**Arabidopsis thaliana PAP1 – Probable plastid-lipid-associated protein 1, chloroplastic**

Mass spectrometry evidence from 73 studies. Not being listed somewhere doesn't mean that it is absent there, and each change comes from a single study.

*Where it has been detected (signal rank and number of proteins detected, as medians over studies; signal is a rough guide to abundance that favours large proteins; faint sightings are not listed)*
seedling (Arabidopsis thaliana with Actinacidiphila cocklensis)	#300 of 2400 (1 study)
leaf	#340 of 2300 (16 studies, middle half 270 to 420)
seedling (Arabidopsis thaliana with Actinacidiphila bryophytorum)	#350 of 2400 (1 study)
seed	#540 of 4400 (2 studies, 490 to 590)
seedling	#530 of 3900 (16 studies, middle half 390 to 770)
shoot	#620 of 4100 (6 studies, 88 to 1300)
leaf epidermis	#830 of 3700 (1 study)
whole plant	#1000 of 4600 (5 studies, 270 to 2100)
leaf epidermis (Arabidopsis thaliana with Fusarium graminearum)	#990 of 3600 (1 study)
rosette	#860 of 2500 (5 studies, 280 to 1100)
dry seed	#950 of 2800 (1 study)
leaf trichomes	#600 of 940 (1 study)
cell suspension culture	#1500 of 4800 (1 study)
root	#1900 of 5700 (6 studies, 980 to 4200)
cultured cells	#1900 of 3500 (3 studies, 760 to 2800)

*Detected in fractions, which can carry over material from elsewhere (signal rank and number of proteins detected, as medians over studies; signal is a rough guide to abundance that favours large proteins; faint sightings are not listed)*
shoot, thylakoids	#95 of 2600 (1 study)
leaf, thylakoid membranes	#100 of 1100 (3 studies, 85 to 110)
chloroplasts	#140 of 2000 (2 studies, 84 to 190)
leaf, chloroplasts	#120 of 1400 (1 study)
leaf, soluble fraction	#100 of 790 (1 study)
leaf, ammonium sulfate fraction	#180 of 1300 (1 study)
thylakoid, stroma lamellae	#120 of 410 (1 study)
leaf, cell wall	#420 of 2300 (1 study)
leaf, apoplastic fluid	#350 of 1300 (1 study)
cell suspension culture, soluble fraction	#820 of 6000 (1 study)
seed, polysomes	#1000 of 5300 (1 study)
seed, monosomes	#1400 of 6300 (1 study)

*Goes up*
combined high light and chilling stress (72 h) vs control conditions, in Col-0 [rosette leaves of Arabidopsis thaliana Col-0 plants]: 1.6-fold (n=3)
combined high light and chilling stress (72 h) vs control conditions, in pgm1 mutant [rosette leaves of Arabidopsis thaliana pgm1 mutant plants]: 1.9-fold (n=3)
ciaf1-1 mutant vs wild type Col-0 [leaves of mature rosette of Arabidopsis thaliana]: 1.3-fold (n=2)
pNHP1 line vs wild type [leaves of 28-day-old Arabidopsis thaliana plants]: 8.3-fold (n=3)
pNHP2 line vs wild type [leaves of 28-day-old Arabidopsis thaliana plants]: 7-fold (n=3)
8 h high light vs normal light [leaves of 5-week-old Arabidopsis thaliana Col-0 plants]: 1.7-fold (n=4)
8 h high light vs normal light, in deg1 mutant [leaves of 5-week-old Arabidopsis thaliana Col-0 plants]: 1.6-fold (n=4)
24 h high light vs control light, wild type [leaves of five-week-old Arabidopsis thaliana plants]: 1.9-fold (n=3)
heat stress (42 °C, 2 h) vs untreated [leaves of 4-week-old Arabidopsis thaliana Col-0 plants]: 3.6-fold (n=3)
heat stress (42 °C, 2 h) vs untreated [leaves of 4-week-old Arabidopsis thaliana atg8a mutant plants complemented with pATG8:ATG8a(S)]: 3.7-fold (n=2)
clpc1 mutant vs wild type [seedlings of Arabidopsis thaliana Col-0]: 1.6-fold (n=3)
24 h white light vs 0 h (etiolated) [whole seedlings of Arabidopsis thaliana Col-0 grown 3 days in the dark]: 3.1-fold (n=3)
48 h white light vs 0 h (etiolated) [whole seedlings of Arabidopsis thaliana Col-0 grown 3 days in the dark]: 7-fold (n=3)
72 h white light vs 0 h (etiolated) [whole seedlings of Arabidopsis thaliana Col-0 grown 3 days in the dark]: 8.5-fold (n=3)
96 h white light vs 0 h (etiolated) [whole seedlings of Arabidopsis thaliana Col-0 grown 3 days in the dark]: 5.8-fold (n=3)
heat acclimation (37 °C, 4.5 h) vs control 22 °C, rof1 rof2 double mutant [rof1 rof2 double mutant Arabidopsis thaliana seedlings]: 3.6-fold (n=3)
light-grown vs dark-grown [Arabidopsis thaliana cell suspension cultures]: 2.6-fold (n=4)
nitrogen starvation vs control with nitrogen, in atg7 knockout [Arabidopsis thaliana plants]: 2.5-fold (n=4)
nitrogen starvation vs control with nitrogen, in atg8 nine-gene mutant [Arabidopsis thaliana plants]: 1.9-fold (n=4)

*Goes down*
var1-1 mutant vs wild type, under cold stress at 12 °C [whole Arabidopsis thaliana plants]: 1.7-fold (n=3)
proUBQ10::sfGFP-MfnG (OMY-producing) vs wild type [shoots of 14-day-old Arabidopsis thaliana seedlings grown on MS Gelzan plates]: 2.1-fold (n=3)
carbon starvation vs control with carbon, in atg5 knockout [Arabidopsis thaliana plants]: 13-fold (n=4)

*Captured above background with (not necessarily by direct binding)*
SWP73B-YFP pull-down vs YFP-only control [anti-GFP pull-downs from three-week-old Arabidopsis thaliana plants]: 2.2-fold (n=6)
SWI3D-YFP pull-down vs YFP-only control [anti-GFP pull-downs from three-week-old Arabidopsis thaliana plants]: 3.2-fold (n=3)

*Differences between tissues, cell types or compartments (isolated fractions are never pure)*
purified trichomes vs trichome-depleted leaf [Arabidopsis thaliana]: 19-fold lower (n=4)